Macaca mulatta PSAT1 Phosphoserine aminotransferase

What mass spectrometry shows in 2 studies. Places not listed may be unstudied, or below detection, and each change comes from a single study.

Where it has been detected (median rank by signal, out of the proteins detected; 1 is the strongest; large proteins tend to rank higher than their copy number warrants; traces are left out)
• hypothalamus	no. 350 of 6100 (1 study)
• hippocampus	no. 350 of 5800 (1 study)
• liver	no. 330 of 4900 (1 study)
• kidney	no. 400 of 5900 (1 study)
• frontal pole	no. 480 of 6000 (1 study)
• superior temporal gyrus	no. 490 of 6000 (1 study)
• supramarginal gyrus	no. 510 of 6200 (1 study)
• entorhinal cortex	no. 250 of 1300 (1 study)
• pancreas	no. 520 of 5300 (1 study)
• primary visual cortex	no. 290 of 1200 (1 study)
• dorsolateral prefrontal cortex	no. 290 of 1100 (1 study)
• thymus	no. 1300 of 6800 (1 study)
• skin of back	no. 1200 of 5300 (1 study)
• facial skin	no. 1300 of 3400 (1 study)
• pituitary gland	no. 2900 of 7200 (1 study)
• stomach	no. 3200 of 6600 (1 study)
• thyroid gland	no. 3100 of 5000 (1 study)
• adrenal gland	no. 3700 of 7100 (1 study)
• spleen	no. 3800 of 6400 (1 study)